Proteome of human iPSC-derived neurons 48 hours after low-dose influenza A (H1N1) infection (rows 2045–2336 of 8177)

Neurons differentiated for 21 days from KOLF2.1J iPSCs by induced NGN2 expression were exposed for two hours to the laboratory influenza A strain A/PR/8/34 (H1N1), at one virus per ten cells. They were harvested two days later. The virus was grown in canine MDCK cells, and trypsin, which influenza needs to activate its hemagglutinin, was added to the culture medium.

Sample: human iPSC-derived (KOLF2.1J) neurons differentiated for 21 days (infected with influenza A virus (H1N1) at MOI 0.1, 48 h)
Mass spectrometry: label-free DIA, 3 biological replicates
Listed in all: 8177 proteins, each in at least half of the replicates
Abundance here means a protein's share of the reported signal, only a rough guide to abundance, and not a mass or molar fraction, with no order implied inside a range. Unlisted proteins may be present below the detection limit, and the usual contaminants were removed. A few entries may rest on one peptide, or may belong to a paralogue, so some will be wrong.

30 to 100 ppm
Alpha- and gamma-adaptin-binding protein p34 (AAGAB); Alpha-aminoadipic semialdehyde synthase, mitochondrial (AASS); ATP-binding cassette sub-family F member 1 (ABCF1); Abl interactor 1 (ABI1); 3-ketoacyl-CoA thiolase, peroxisomal (ACAA1); Complex I assembly factor ACAD9, mitochondrial (ACAD9); Very long-chain specific acyl-CoA dehydrogenase, mitochondrial (ACADVL); Golgi resident protein GCP60 (ACBD3); Adhesion G-protein coupled receptor G2 (ADGRG2); ADP-ribosylhydrolase ARH3 (ADPRS); Proteasomal ubiquitin receptor ADRM1 (ADRM1); Arf-GAP with GTPase, ANK repeat and PH domain-containing protein 1 (AGAP1); Cytosolic carboxypeptidase 1 (AGTPBP1); Adenylate kinase 2, mitochondrial (AK2); Annexin A7 (ANXA7); AP-5 complex subunit zeta-1 (AP5Z1); Rho GTPase-activating protein 21 (ARHGAP21); Armadillo repeat-containing protein 1 (ARMC1); Armadillo repeat-containing X-linked protein 1 (ARMCX1).
Arylsulfatase A (ARSA); Arf-GAP with SH3 domain, ANK repeat and PH domain-containing protein 1 (ASAP1); Acid-sensing ion channel 1 (ASIC1); Ubiquitin-like-conjugating enzyme ATG3 (ATG3); Endoplasmic reticulum transmembrane helix translocase (ATP13A1); ATP synthase F(1) complex subunit delta, mitochondrial (ATP5F1D); Phospholipid-transporting ATPase IB (ATP8A2); Methylglutaconyl-CoA hydratase, mitochondrial (AUH); C2 domain-containing protein 5 (C2CD5); Complement C3 (C3); Voltage-dependent calcium channel subunit alpha-2/delta-2 (CACNA2D2); Calumenin (CALU); Calcium/calmodulin-dependent protein kinase type 1D (CAMK1D); Calcium/calmodulin-dependent protein kinase type II subunit delta (CAMK2D); Calcium/calmodulin-dependent protein kinase kinase 2 (CAMKK2); Calmodulin-regulated spectrin-associated protein 1 (CAMSAP1); Calmodulin-regulated spectrin-associated protein 2 (CAMSAP2); Calpain-5 (CAPN5); Calpain small subunit 2 (CAPNS2/CAPNS1).
Probable cysteine--tRNA ligase, mitochondrial (CARS2); Chromobox protein homolog 3 (CBX3); Coiled-coil domain-containing protein 50 (CCDC50); CD63 antigen (CD63); CD81 antigen (CD81); Cell division cycle 5-like protein (CDC5L); Cadherin-4 (CDH4); Centrosomal protein of 41 kDa (CEP41); Charged multivesicular body protein 6 (CHMP6); N-chimaerin (CHN1); Anamorsin (CIAPIN1); H(+)/Cl(-) exchange transporter 3 (CLCN3); ATP-dependent Clp protease proteolytic subunit, mitochondrial (CLPP); Clustered mitochondria protein homolog (CLUH); C-Maf-inducing protein (CMIP); Calponin-2 (CNN2); Protein canopy homolog 3 (CNPY3); COP9 signalosome complex subunit 8 (COPS8); Cytochrome c oxidase assembly protein COX20, mitochondrial (COX20).
Carboxypeptidase D (CPD); Oxygen-dependent coproporphyrinogen-III oxidase, mitochondrial (CPOX); Quinone oxidoreductase (CRYZ); Casein kinase I isoform gamma-2 (CSNK1G2/CSNK1G1/CSNK1G3); CBP80/20-dependent translation initiation factor (CTIF); CXXC motif containing zinc binding protein (CZIB); Disabled homolog 2-interacting protein (DAB2IP); Small ribosomal subunit protein mS29 (DAP3); Aspartate--tRNA ligase, mitochondrial (DARS2); Dephospho-CoA kinase domain-containing protein (DCAKD); Serine/threonine-protein kinase DCLK2 (DCLK2); Protein DDI1 homolog 2 (DDI2); Probable ATP-dependent RNA helicase DDX23 (DDX23); ATP-dependent RNA helicase DDX42 (DDX42); Deoxyguanosine kinase, mitochondrial (DGUOK); Protein diaphanous homolog 1 (DIAPH1); Endoribonuclease Dicer (DICER1); Dystonin (DST); Enhancer of mRNA-decapping protein 3 (EDC3).
Ephrin-B3 (EFNB3); EH domain-containing protein 4 (EHD4/EHD3); Eukaryotic translation initiation factor 4 gamma 3 (EIF4G3); Engulfment and cell motility protein 2 (ELMO2); ER membrane protein complex subunit 3 (EMC3); Endoplasmic reticulum membrane protein complex subunit 7 (EMC7); Ephrin type-B receptor 3 (EPHB3); ERI1 exoribonuclease 3 (ERI3); Nuclease EXOG, mitochondrial (EXOG); Ferrochelatase, mitochondrial (FECH); Fermitin family homolog 2 (FERMT2/FERMT1); Acidic fibroblast growth factor intracellular-binding protein (FIBP); RNA-binding protein FXR2 (FXR2); Gamma-aminobutyric acid receptor-associated protein-like 1 (GABARAPL1); UDP-glucose 4-epimerase (GALE); H/ACA ribonucleoprotein complex subunit 1 (GAR1); Glutaryl-CoA dehydrogenase, mitochondrial (GCDH); Envelope glycoprotein D (gD) from Human herpesvirus 1; ADP-ribosylation factor-binding protein GGA1 (GGA1).
Geranylgeranyl pyrophosphate synthase (GGPS1); Mannose-1-phosphate guanylyltransferase catalytic subunit beta (GMPPB); GMP reductase 2 (GMPR2); Vesicle transport protein GOT1B (GOLT1B); Glypican-1 (GPC1); Maleylacetoacetate isomerase (GSTZ1); General transcription factor IIF subunit 1 (GTF2F1); General transcription factor IIF subunit 2 (GTF2F2); Glycogen [starch] synthase, muscle (GYS1); Histidine--tRNA ligase, mitochondrial (HARS2); Host cell factor 1 (HCFC1); Haloacid dehalogenase-like hydrolase domain-containing 5 (HDHD5); E3 ubiquitin-protein ligase HECW1 (HECW1); Probable E3 ubiquitin-protein ligase HERC4 (HERC4); 3-hydroxyisobutyrate dehydrogenase, mitochondrial (HIBADH); Protein HID1 (HID1); Adenosine 5'-monophosphoramidase HINT2 (HINT2); Isocitrate dehydrogenase [NAD] subunit beta, mitochondrial (IDH3B); Cation-independent mannose-6-phosphate receptor (IGF2R).
Protein Red (IK); Inosine-5'-monophosphate dehydrogenase 1 (IMPDH1); IQ motif and SEC7 domain-containing protein 1 (IQSEC1); Potassium voltage-gated channel subfamily KQT member 2 (KCNQ2); Lysine-specific histone demethylase 1A (KDM1A); Uncharacterized protein KIAA0930 (KIAA0930); Kinesin-like protein KIF13A (KIF13A/KIF13B); Kinesin heavy chain isoform 5A (KIF5A); Kinesin-associated protein 3 (KIFAP3/UFL1); Keratin, type II cytoskeletal 8 (KRT8); Ragulator complex protein LAMTOR3 (LAMTOR3); Ribosomal biogenesis protein LAS1L (LAS1L); Delta(14)-sterol reductase LBR (LBR); Lipid droplet-associated hydrolase (LDAH); Galectin-related protein (LGALSL); E3 ubiquitin-protein ligase LRSAM1 (LRSAM1); Mesencephalic astrocyte-derived neurotrophic factor (MANF); Mitogen-activated protein kinase 10 (MAPK10); Mitogen-activated protein kinase 12 (MAPK12).
E3 ubiquitin-protein ligase MARCHF5 (MARCHF5); Microtubule-associated serine/threonine-protein kinase 1 (MAST1); Nucleotidyltransferase MB21D2 (MB21D2); Cell surface glycoprotein MUC18 (MCAM); NADP-dependent malic enzyme, mitochondrial (ME3); Methionine aminopeptidase 1 (METAP1); MOB kinase activator 1B (MOB1B/MOB1A); Large ribosomal subunit protein uL13m (MRPL13); Large ribosomal subunit protein uL15m (MRPL15); Large ribosomal subunit protein uL16m (MRPL16); Large ribosomal subunit protein uL3m (MRPL3); Large ribosomal subunit protein mL41 (MRPL41); Large ribosomal subunit protein mL55 (MRPL55); Large ribosomal subunit protein bL9m (MRPL9); Small ribosomal subunit protein bS16m (MRPS16); Small ribosomal subunit protein mS40 (MRPS18B); Small ribosomal subunit protein mS23 (MRPS23); Small ribosomal subunit protein uS7m (MRPS7); NADH-ubiquinone oxidoreductase chain 2 (MT-ND2).
S-methyl-5'-thioadenosine phosphorylase (MTAP); Phosphatidylinositol-3-phosphate phosphatase MTMR1 (MTMR1); Myotubularin-related protein 9 (MTMR9); Multivesicular body subunit 12B (MVB12B); N-alpha-acetyltransferase 50 (NAA50); Gamma-soluble NSF attachment protein (NAPG); Asparaginyl-tRNA synthetase (NARS2); Probable N-acetyltransferase 14 (NAT14); Protein NDRG1 (NDRG1); NADH dehydrogenase [ubiquinone] 1 alpha subcomplex subunit 6 (NDUFA6); NADH dehydrogenase [ubiquinone] 1 alpha subcomplex subunit 7 (NDUFA7); NADH dehydrogenase [ubiquinone] 1 subunit C2 (NDUFC2); NADH dehydrogenase [ubiquinone] flavoprotein 2, mitochondrial (NDUFV2); Nucleolar and coiled-body phosphoprotein 1 (NOLC1); NPC intracellular cholesterol transporter 2 (NPC2); Neurexin-1 (NRXN1); RNA cytosine C(5)-methyltransferase NSUN2 (NSUN2); Cancer-related nucleoside-triphosphatase (NTPCR); Nuclear mitotic apparatus protein 1 (NUMA1).
Nuclear pore complex protein Nup160 (NUP160); Inositol polyphosphate 5-phosphatase OCRL (OCRL); Optic atrophy 3 protein (OPA3); Oxysterol-binding protein-related protein 9 (OSBPL9); Phosphoenolpyruvate carboxykinase [GTP], mitochondrial (PCK2); Proliferating cell nuclear antigen (PCNA); Programmed cell death protein 5 (PDCD5); cGMP-dependent 3',5'-cyclic phosphodiesterase (PDE2A); [Pyruvate dehydrogenase [acetyl-transferring]]-phosphatase 1, mitochondrial (PDP1); Proline-, glutamic acid- and leucine-rich protein 1 (PELP1); 14 kDa phosphohistidine phosphatase (PHPT1); Membrane-associated phosphatidylinositol transfer protein 1 (PITPNM1); Presequence protease, mitochondrial (PITRM1); Plasminogen receptor (KT) (PLGRKT); Pinin (PNN); Polyribonucleotide nucleotidyltransferase 1, mitochondrial (PNPT1); DNA-directed RNA polymerase II subunit RPB3 (POLR2C); Serine/threonine-protein phosphatase 2B catalytic subunit gamma isoform (PPP3CC); Serine/threonine-protein phosphatase 6 regulatory subunit 3 (PPP6R3).
Polyglutamine-binding protein 1 (PQBP1); Guanine nucleotide-exchange factor SEC12 (PREB); 5'-AMP-activated protein kinase catalytic subunit alpha-1 (PRKAA1); 5'-AMP-activated protein kinase subunit beta-1 (PRKAB1); 5'-AMP-activated protein kinase subunit gamma-2 (PRKAG2/PRKAG1); U4/U6 small nuclear ribonucleoprotein Prp31 (PRPF31); PH and SEC7 domain-containing protein 2 (PSD2); Polypyrimidine tract-binding protein 1 (PTBP1); Small ribosomal subunit protein mS39 (PTCD3); Protein tyrosine phosphatase type IVA 1 (PTP4A1); Tyrosine-protein phosphatase non-receptor type 23 (PTPN23); Tyrosine-protein phosphatase non-receptor type 9 (PTPN9); Receptor-type tyrosine-protein phosphatase F (PTPRF); Pseudouridine-5'-phosphatase (PUDP); Partner of Y14 and mago (PYM1); Rap1 GTPase-activating protein 1 (RAP1GAP); RNA-binding protein 12B (RBM12B); Splicing factor 45 (RBM17); GTP-binding protein REM 2 (REM2).
Protein XRP2 (RP2); Ribosomal protein eL42-like (RPL36AL/RPL36A); Large ribosomal subunit protein P1 (RPLP1); Ras-related GTP-binding protein A (RRAGA/RRAGB); RUN and FYVE domain-containing protein 2 (RUFY2); RUS family member 1 (RUSF1); Sacsin (SACS); Deoxynucleoside triphosphate triphosphohydrolase SAMHD1 (SAMHD1); Sodium channel protein type 4 subunit alpha (SCN4A/SCN1A/SCN8A/…); SCY1-like protein 2 (SCYL2); Protein SEC13 homolog (SEC13); Protein transport protein Sec24B (SEC24B); Semaphorin-3C (SEMA3C); Semaphorin-4C (SEMA4C); Seizure 6-like protein 2 (SEZ6L2); Sedoheptulokinase (SHPK); Superkiller complex protein 8 (SKIC8); S-phase kinase-associated protein 1 (SKP1); Solute carrier family 22 member 17 (SLC22A17).
Equilibrative nucleoside transporter 1 (SLC29A1); Proton-coupled zinc antiporter SLC30A9, mitochondrial (SLC30A9); Choline transporter-like protein 2 (SLC44A2); STE20-like serine/threonine-protein kinase (SLK); Mothers against decapentaplegic homolog 3 (SMAD3/SMAD2); Stromal membrane-associated protein 2 (SMAP2); SWI/SNF-related matrix-associated actin-dependent regulator of chromatin subfamily B member 1 (SMARCB1); Structural maintenance of chromosomes protein 3 (SMC3); U5 small nuclear ribonucleoprotein 40 kDa protein (SNRNP40); Spastin (SPAST); Spindlin-1 (SPIN1); Sorcin (SRI); Signal recognition particle 19 kDa protein (SRP19); Signal recognition particle receptor subunit beta (SRPRB); Serine/arginine repetitive matrix protein 2 (SRRM2); Double-stranded RNA-binding protein Staufen homolog 2 (STAU2); Small ubiquitin-related modifier 1 (SUMO1/SUMO1P1); Surfeit locus protein 1 (SURF1); Synapsin-2 (SYN2).
Synaptotagmin-5 (SYT5); Protein TANC2 (TANC2); Tubulin-specific chaperone E (TBCE); Transcription elongation regulator 1 (TCERG1); Treacle protein (TCOF1); Teneurin-4 (TENM4); Testis-expressed protein 10 (TEX10); Thrombospondin type-1 domain-containing protein 7A (THSD7A); THUMP domain-containing protein 1 (THUMPD1); Transmembrane 9 superfamily member 3 (TM9SF3); Translation machinery-associated protein 7 (TMA7); Transmembrane emp24 domain-containing protein 4 (TMED4); Tomoregulin-2 (TMEFF2); Transmembrane protein 163 (TMEM163); Thioredoxin-related transmembrane protein 2 (TMX2); Mitochondrial import receptor subunit TOM20 homolog (TOMM20); Tropomyosin alpha-1 chain (TPM1); Trafficking protein particle complex subunit 1 (TRAPPC1); Trafficking protein particle complex subunit 5 (TRAPPC5).
E3 ubiquitin-protein ligase TRIM23 (TRIM23); E3 ubiquitin-protein ligase TRIM71 (TRIM71); CCA tRNA nucleotidyltransferase 1, mitochondrial (TRNT1); Tau-tubulin kinase 1 (TTBK1); Tetratricopeptide repeat protein 5 (TTC5); Tubulin gamma-1 chain (TUBG1); Thioredoxin domain-containing protein 9 (TXNDC9); Ubiquitin-associated and SH3 domain-containing protein A (UBASH3A); Ubiquitin conjugation factor E4 B (UBE4B); UBX domain-containing protein 1 (UBXN1); Ubiquitin-fold modifier-conjugating enzyme 1 (UFC1); Protein unc-13 homolog A (UNC13A); Uroporphyrinogen decarboxylase (UROD); Ubiquitin carboxyl-terminal hydrolase 11 (USP11); Ubiquitin carboxyl-terminal hydrolase 15 (USP15); Ubiquitin carboxyl-terminal hydrolase 22 (USP22); Vacuolar protein sorting-associated protein 16 homolog (VPS16); Vacuolar protein sorting-associated protein 51 homolog (VPS51); Visinin-like protein 1 (VSNL1).
von Willebrand factor A domain-containing protein 5A (VWA5A); WASH complex subunit 5 (WASHC5); WD repeat-containing protein 48 (WDR48); WAS/WASL-interacting protein family member 2 (WIPF2); WD repeat domain phosphoinositide-interacting protein 2 (WIPI2); DNA repair protein XRCC1 (XRCC1); YTH domain-containing family protein 1 (YTHDF1/YTHDF3).